FASN – Fatty acid synthase in Homo sapiens [P49327] (entries 1 to 276 of 1659)

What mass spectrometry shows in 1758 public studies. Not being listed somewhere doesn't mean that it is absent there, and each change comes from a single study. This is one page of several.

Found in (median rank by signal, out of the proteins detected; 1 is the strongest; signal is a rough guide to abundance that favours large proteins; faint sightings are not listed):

prostate tumor orthograft (Homo sapiens with Mus musculus): rank 1 of 3000 (1 study)
GP2d cells: rank 2 of 6200 (1 study)
92-1 cells: rank 3 of 2900 (1 study)
VM-Cub-1 cells: rank 3 of 2400 (1 study)
MDA-MB-468 cells: rank 5 of 5600 (5 studies, 1 to 29)
LS180 cells: rank 7 of 11000 (1 study)
low-grade serous ovarian cancer cells: rank 5 of 3400 (1 study)
brown adipocytes: rank 5 of 3100 (1 study)
GSC456 glioblastoma stem cells: rank 8 of 7000 (1 study)
cervical squamous cell carcinoma cells: rank 8 of 6300 (1 study)
embryonic stem cells: rank 8 of 7100 (6 studies, 2 to 440)
HepAD38 cells: rank 7 of 4400 (1 study)
Huh7 cells (Homo sapiens with SARS coronavirus): rank 9 of 6500 (1 study)
MCF7 and T47D cells: rank 10 of 7400 (1 study)
JJN-3 cells: rank 11 of 8400 (1 study)
stem cell-derived cerebral organoids: rank 9 of 5600 (1 study)
intestinal epithelial cell monolayers: rank 10 of 5500 (1 study)
SCC13 cells: rank 9 of 4400 (1 study)
iPSC-derived neuronal cells: rank 12 of 7600 (1 study)
iPS cells: rank 8 of 3400 (5 studies, 6 to 240)
OKF6/TERT1 cells: rank 9 of 4100 (1 study)
Huh7 cells (Homo sapiens with MERS coronavirus): rank 12 of 6900 (1 study)
MDA-MB-231-LM2 cells: rank 11 of 5600 (1 study)
H9 embryonic stem cells: rank 10 of 4600 (1 study)
hepatic progenitor cells: rank 9 of 3400 (1 study)
RERF-LC-KJ cells: rank 9 of 3300 (1 study)
bladder cancer cell lines: rank 11 of 4900 (1 study)
N/TERT keratinocytes: rank 11 of 4700 (1 study)
SK-BR-3 cells: rank 12 of 5600 (3 studies, 1 to 110)
enteroids: rank 13 of 6300 (1 study)
NUGC cells: rank 8 of 2200 (1 study)
RC-K8 cells: rank 15 of 7800 (1 study)
A549-hACE2 cells (Homo sapiens with Severe acute respiratory syndrome coronavirus 2): rank 14 of 6700 (1 study)
A549-hACE2 cells: rank 14 of 6700 (1 study)
osteosarcoma cells: rank 15 of 7100 (1 study)
giant cell tumor of bone cells: rank 15 of 7000 (1 study)
MEL202 R625G-DEG cells: rank 17 of 7900 (1 study)
1321N1 cells: rank 20 of 11000 (1 study)
D283 Med cells: rank 19 of 9600 (1 study)
SGBS preadipocytes: rank 10 of 2600 (1 study)
Tig120 fibroblasts: rank 12 of 3500 (1 study)
SCaBER cells: rank 15 of 5400 (1 study)
293T cells (Homo sapiens with Severe acute respiratory syndrome coronavirus 2): rank 18 of 7600 (1 study)
MM6 cells: rank 16 of 5900 (1 study)
urothelial tumor cells: rank 13 of 3700 (1 study)
A673 cells: rank 16 of 5900 (2 studies, 12 to 21)
KBM-7 cells: rank 19 of 7500 (1 study)
SNU-C5 cells (Homo sapiens with Escherichia coli): rank 21 of 9100 (1 study)
SET-2 cells: rank 17 of 5900 (1 study)
Ewing sarcoma cells: rank 19 of 7300 (1 study)
OCI-Ly1 cells: rank 20 of 7900 (1 study)
tumor pericytes: rank 17 of 5600 (1 study)
liver sinusoidal endothelial cells: rank 19 of 6800 (1 study)
GAMG cells: rank 20 of 7000 (2 studies, 6 to 33)
SNU-C5 cells: rank 21 of 8000 (1 study)
RD cells (Homo sapiens with Enterovirus A71): rank 12 of 2600 (1 study)
ovarian clear cell carcinoma cells: rank 19 of 6100 (1 study)
naive pluripotent stem cells: rank 16 of 4300 (1 study)
1BR3-hTERT cells: rank 21 of 7400 (1 study)
mammary epithelial and breast cancer cell lines: rank 16 of 4300 (1 study)
pancreatic stellate cells: rank 16 of 4200 (1 study)
Hep3B2.1-7 cells: rank 20 of 6600 (1 study)
Patu-T cells: rank 13 of 2800 (1 study)
SW480 and SW620 cells: rank 15 of 3700 (1 study)
T2 cells: rank 17 of 4700 (1 study)
prostate cancer organoids: rank 21 of 7100 (1 study)
adipocytes: rank 16 of 3700 (2 studies, 1 to 30)
urothelial tumoroids: rank 16 of 3800 (1 study)
NT2-D1 cells: rank 18 of 4800 (1 study)
HBEC3-KT cells: rank 18 of 4600 (1 study)
A549-ACE2 cells (Homo sapiens with Severe acute respiratory syndrome coronavirus 2): rank 20 of 5700 (3 studies, 19 to 90)
A549-ACE2 cells: rank 20 of 5700 (3 studies, 17 to 83)
NCI-H292 cells: rank 12 of 2000 (1 study)
SeAx cells: rank 16 of 3500 (1 study)
iPSC-derived neural cells: rank 25 of 8300 (1 study)
ACH-3P cells: rank 14 of 2600 (1 study)
KG-1 cells: rank 22 of 6000 (1 study)
Mono-Mac-6 cells: rank 22 of 6000 (1 study)
U1 cells (Homo sapiens with Human immunodeficiency virus 1): rank 23 of 6400 (1 study)
LNCaP AI cells: rank 24 of 6700 (1 study)
organotypic epidermis: rank 24 of 6700 (1 study)
embryoid bodies: rank 25 of 7200 (1 study)
WM239A cells: rank 25 of 7200 (1 study)
LNCaP cells: rank 21 of 5000 (8 studies, middle half 13 to 38)
Kasumi-1 cells: rank 20 of 4500 (3 studies, 13 to 34)
THP-1 cells (Homo sapiens with Semliki Forest virus): rank 21 of 4900 (1 study)
HCCLM3 cells: rank 23 of 5800 (1 study)
HCT116 cells: rank 22 of 5100 (34 studies, middle half 11 to 48)
Caco-2 cells (Homo sapiens with Severe acute respiratory syndrome coronavirus 2): rank 22 of 5100 (4 studies, 13 to 45)
SK-N-BE(2) cells (Homo sapiens with Human alphaherpesvirus 3): rank 23 of 5600 (1 study)
Ewing sarcoma xenograft tumors (Homo sapiens with Mus musculus): rank 23 of 5600 (1 study)
bronchial epithelial cells: rank 19 of 3700 (3 studies, 18 to 42)
293T cells: rank 23 of 5400 (2 studies, 17 to 29)
bronchial epithelial cells (Homo sapiens with Severe acute respiratory syndrome coronavirus 2): rank 23 of 5400 (1 study)
SW1710 cells: rank 16 of 2500 (1 study)
OCI-AML3 cells: rank 21 of 4300 (3 studies, 21 to 74)
THP-1 macrophages (Homo sapiens with Vaccinia virus): rank 28 of 7200 (1 study)
liver microtissues: rank 12 of 1300 (1 study)
urothelial cells (Homo sapiens with BK polyomavirus): rank 29 of 7500 (1 study)
JeKo-1 cells: rank 25 of 5500 (1 study)
bronchial epithelial cells (Homo sapiens with Severe acute respiratory syndrome-related coronavirus): rank 25 of 5400 (1 study)
cultured cancer cells: rank 31 of 8300 (1 study)
MCF7 cells: rank 22 of 4200 (37 studies, middle half 9 to 66)
liver spheroids: rank 21 of 3700 (2 studies, 15 to 27)
A549 cells (Homo sapiens with Human adenovirus C serotype 5): rank 26 of 5600 (1 study)
UPMM2 cells: rank 19 of 3000 (1 study)
A549 cells (Homo sapiens with Simian adenovirus Y25 with Severe acute respiratory syndrome coronavirus 2): rank 28 of 6400 (1 study)
OCI-AML5 cells: rank 27 of 5900 (1 study)
TEX cells: rank 29 of 6800 (1 study)
HEL92.1.7 cells: rank 27 of 5800 (1 study)
urothelial cells: rank 31 of 7500 (1 study)
LM3 cells: rank 26 of 5300 (1 study)
Expi293F cells: rank 21 of 3400 (1 study)
pancreatic duct-like organoids: rank 26 of 5200 (2 studies, 25 to 27)
SIG-M5 cells: rank 28 of 5800 (1 study)
LS1034 cells: rank 33 of 7900 (1 study)
UPMM3 cells: rank 22 of 3200 (1 study)
SKM-1 cells: rank 30 of 6000 (1 study)
T47D cells: rank 26 of 4300 (8 studies, middle half 10 to 83)
LS174T cells: rank 27 of 4700 (2 studies, 8 to 46)
PL-21 cells: rank 30 of 5700 (1 study)
HPDE cells: rank 20 of 2500 (1 study)
lymphoblastoid cells: rank 24 of 3600 (2 studies, 18 to 30)
visceral adipose tissue: rank 19 of 2300 (3 studies, 17 to 35)
MKN cells: rank 19 of 2200 (1 study)
RS4;11 cells: rank 31 of 5800 (1 study)
CHP-212 cells: rank 18 of 1900 (1 study)
UM-UC-3 cells: rank 26 of 4100 (2 studies, 11 to 42)
induced pluripotent stem cells: rank 35 of 7000 (20 studies, middle half 19 to 75)
KG-1a cells: rank 33 of 6000 (1 study)
differentiated neural progenitor cells: rank 33 of 5900 (1 study)
Calu-3 cells (Homo sapiens with Severe acute respiratory syndrome coronavirus 2): rank 37 of 7400 (4 studies, 21 to 170)
SU-DIPGXIII cells: rank 22 of 2600 (1 study)
NUGC-4 cells: rank 21 of 2300 (1 study)
H292 cells: rank 18 of 1700 (1 study)
LM2 cells: rank 38 of 7400 (1 study)
SK-HEP-1 cells: rank 27 of 3600 (1 study)
cancer cell lines: rank 38 of 6900 (2 studies, 14 to 61)
RMG-1 cells: rank 23 of 2500 (1 study)
VCaP cells: rank 38 of 6300 (2 studies, 22 to 54)
OCI-AML2 cells: rank 36 of 5200 (2 studies, 31 to 40)
ACHN cells: rank 29 of 3400 (1 study)
EOL-1 cells: rank 38 of 5900 (1 study)
KM12L4a cells: rank 38 of 5600 (1 study)
ML-2 cells: rank 39 of 5800 (1 study)
U937 cells: rank 38 of 5400 (6 studies, 12 to 320)
Panc 10.05 cells: rank 38 of 5500 (1 study)
SNU-423 cells: rank 42 of 6600 (1 study)
CHME3 cells: rank 32 of 3800 (1 study)
Ishikawa cells: rank 40 of 5400 (2 studies, 8 to 72)
hepatocytes: rank 33 of 3500 (7 studies, 12 to 340)
HCC827 cells: rank 38 of 4500 (2 studies, 17 to 58)
premotor cortex: rank 34 of 3700 (1 study)
kidney tubular epithelial cells: rank 54 of 9200 (1 study)
COR-L24 cells: rank 52 of 8500 (1 study)
NCI-H1568 cells: rank 48 of 7200 (1 study)
H1792 cells: rank 31 of 2900 (1 study)
JSQ-3 cells: rank 33 of 3300 (1 study)
HFFF2 cells (Homo sapiens with Human betaherpesvirus 5): rank 48 of 6800 (1 study)
BxPC-3 cells: rank 34 of 3300 (3 studies, 34 to 45)
melanoma: rank 51 of 7300 (3 studies, 31 to 220)
iPSC-derived astrocytes (Homo sapiens with JC polyomavirus): rank 52 of 7600 (1 study)
PLB-985 cells: rank 46 of 5900 (1 study)
C-28/I2 cells: rank 37 of 3800 (1 study)
retinal pigment epithelium: rank 51 of 7100 (1 study)
UPMD2 cells: rank 34 of 3200 (1 study)
H226 cells: rank 34 of 3100 (1 study)
NB4 cells: rank 42 of 4900 (2 studies, 33 to 52)
LUHMES cells: rank 42 of 4700 (2 studies, 2 to 82)
U2OS cells: rank 43 of 4800 (20 studies, middle half 21 to 110)
NALM-6 cells: rank 56 of 8100 (1 study)
SUIT-2.028 cells: rank 26 of 1700 (1 study)
H4 cells: rank 45 of 5100 (1 study)
lentoid bodies: rank 59 of 8700 (1 study)
RKO cells: rank 46 of 5200 (9 studies, middle half 36 to 56)
pancreatic cancer cell lines: rank 38 of 3500 (1 study)
SKOV3-IP1 cells: rank 51 of 6300 (1 study)
brain microvascular endothelial cells: rank 45 of 4900 (5 studies, 37 to 270)
SF188 cells: rank 34 of 2800 (1 study)
iPSC-derived cardiac cells: rank 54 of 6800 (1 study)
SW1463 cells: rank 61 of 8600 (1 study)
HUVEC-CS cells: rank 51 of 5900 (1 study)
BT-474 cells: rank 51 of 5800 (4 studies, 1 to 130)
LNCaP-abl cells: rank 29 of 1900 (1 study)
glioma stem cells: rank 57 of 7000 (3 studies, 54 to 130)
PC-3 cells: rank 49 of 5200 (11 studies, middle half 22 to 100)
iPSC-derived podocytes: rank 40 of 3400 (1 study)
HL-60 cells: rank 46 of 4600 (6 studies, 12 to 310)
U-87 MG cells: rank 50 of 5200 (4 studies, 48 to 490)
MRC-5 cells (Homo sapiens with Simian adenovirus Y25 with Severe acute respiratory syndrome coronavirus 2): rank 53 of 5900 (1 study)
A549 cells (Homo sapiens with Influenza B virus): rank 51 of 5300 (1 study)
fibroblasts (Homo sapiens with human cytomegalovirus): rank 57 of 6600 (1 study)
luminal progenitor cells: rank 54 of 5800 (1 study)
HPAC cells: rank 35 of 2400 (3 studies, 24 to 59)
UT-7 cells: rank 55 of 5900 (1 study)
Huh7 cells (Homo sapiens with Severe acute respiratory syndrome coronavirus 2): rank 56 of 5900 (2 studies, 9 to 100)
epithelial cells: rank 39 of 2900 (1 study)
Capan-2 cells: rank 36 of 2400 (3 studies, 33 to 120)
HFFF-TERT fibroblasts: rank 61 of 6900 (2 studies, 27 to 95)
NCM460 cells: rank 27 of 1300 (1 study)
HEK293T cells (Homo sapiens with Severe acute respiratory syndrome coronavirus 2): rank 55 of 5200 (1 study)
KYSE-270 cells: rank 69 of 8300 (1 study)
subcutaneous adipose tissue: rank 42 of 3100 (4 studies, 22 to 330)
HepG2 cells: rank 58 of 5700 (22 studies, middle half 18 to 110)
placenta barrier model: rank 65 of 7000 (1 study)
HFFF-TERT fibroblasts (Homo sapiens with human cytomegalovirus): rank 59 of 5800 (1 study)
ME-1 cells: rank 60 of 5800 (1 study)
MKN45 cells: rank 39 of 2400 (1 study)
cortical organoids: rank 55 of 4800 (5 studies, 20 to 250)
A549 cells (Homo sapiens with Severe acute respiratory syndrome coronavirus 2): rank 50 of 4100 (4 studies, 42 to 86)
TIG-3 cells: rank 65 of 6700 (1 study)
pluripotent stem cell-derived neurons: rank 51 of 4100 (1 study)
SK-MEL-28 cells: rank 67 of 7000 (2 studies, 26 to 110)
HaCaT cells (Homo sapiens with Human alphaherpesvirus 1): rank 61 of 5800 (1 study)
iPSC-derived retinal pigment epithelium: rank 70 of 7600 (1 study)
SD-1 cells: rank 61 of 5700 (1 study)
MCF7-TR cells: rank 29 of 1300 (1 study)
prostate tumor xenograft: rank 32 of 1500 (1 study)
MOLT-16 cells: rank 48 of 3400 (1 study)
SW620 cells: rank 59 of 5000 (6 studies, 33 to 420)
HFE cells: rank 34 of 1700 (1 study)
pericytes: rank 68 of 6500 (1 study)
jejunal enteroids: rank 70 of 6700 (1 study)
U251 cells: rank 63 of 5400 (3 studies, 24 to 74)
A-498 cells: rank 62 of 5300 (2 studies, 60 to 65)
NCI-H838 cells: rank 48 of 3100 (1 study)
gastric cancer cell lines: rank 75 of 7500 (1 study)
BT-549 cells: rank 66 of 5900 (4 studies, 33 to 460)
ABC-1 cells: rank 50 of 3300 (1 study)
osteoblasts: rank 73 of 7100 (1 study)
brainstem organoids: rank 48 of 3000 (1 study)
KMS-34 cells: rank 60 of 4700 (1 study)
SK-N-SH cells (Homo sapiens with Japanese encephalitis virus): rank 50 of 3200 (1 study)
Huh7 xenograft tumor (Homo sapiens with Mus musculus): rank 59 of 4400 (1 study)
K029A cells: rank 73 of 6600 (1 study)
HEK293 Flp-In cells: rank 83 of 8400 (1 study)
iPSC-derived myoblasts: rank 69 of 5700 (1 study)
iPSC-derived cardioids: rank 62 of 4600 (1 study)
HFFF-TERT fibroblasts (Homo sapiens with Vaccinia virus): rank 76 of 6900 (2 studies, 33 to 120)
CFPAC-1 cells: rank 43 of 2200 (2 studies, 39 to 47)
SK-N-SH cells (Homo sapiens with Severe acute respiratory syndrome coronavirus 2): rank 63 of 4600 (1 study)
renal proximal tubular epithelial cells (Homo sapiens with BK polyomavirus): rank 81 of 7500 (1 study)
UMRC-2 cells: rank 46 of 2400 (1 study)
WPMY-1 cells: rank 52 of 3100 (1 study)
hESC-derived organoids: rank 80 of 7200 (1 study)
C1R cells: rank 45 of 2200 (1 study)
DLD-1 cells: rank 59 of 3800 (9 studies, middle half 43 to 160)
SK-N-SH cells: rank 55 of 3300 (1 study)
trophectoderm stem cells: rank 53 of 3000 (1 study)
OECM-1 cells: rank 79 of 6700 (1 study)
colon organoids: rank 56 of 3300 (3 studies, 5 to 160)
patient-derived tumoroids: rank 79 of 6600 (1 study)
2102Ep cells: rank 55 of 3200 (1 study)
colorectal cancer organoids: rank 67 of 4600 (4 studies, 13 to 100)
renal proximal tubular epithelial cells: rank 86 of 7500 (1 study)
SW1990 cells: rank 83 of 7000 (1 study)
pericytes (Homo sapiens with Human immunodeficiency virus 1 with Severe acute respiratory syndrome coronavirus 2): rank 80 of 6500 (1 study)
LOUCY cells: rank 60 of 3600 (1 study)
PSN1 cells: rank 94 of 8900 (1 study)
A375 cells: rank 75 of 5600 (16 studies, middle half 54 to 320)
P12-ICHIKAWA cells: rank 60 of 3300 (1 study)
SK-N-SH cells (Homo sapiens with West Nile virus): rank 59 of 3200 (1 study)
neural stem cell spheroids: rank 54 of 2600 (1 study)
fibroblasts (Homo sapiens with Murine respirovirus): rank 90 of 7300 (1 study)
trophectoderm-like cells: rank 98 of 8600 (1 study)
internal thoracic artery endothelial cells: rank 58 of 3000 (1 study)
OMM2.3 cells: rank 62 of 3300 (1 study)
NB1 cells: rank 99 of 8300 (2 studies, 6 to 190)
PNT1A cells: rank 79 of 5300 (1 study)
B-ALL cells: rank 47 of 1800 (1 study)
bone marrow stromal stem cells: rank 67 of 3700 (1 study)
HFE145 cells: rank 54 of 2400 (1 study)
head and neck squamous cell carcinoma tumor: rank 110 of 9200 (1 study)
SK-N-BE(2) cells: rank 90 of 6600 (2 studies, 30 to 150)
MCF10A cells: rank 65 of 3400 (11 studies, middle half 20 to 170)
HFFF2 cells: rank 91 of 6700 (1 study)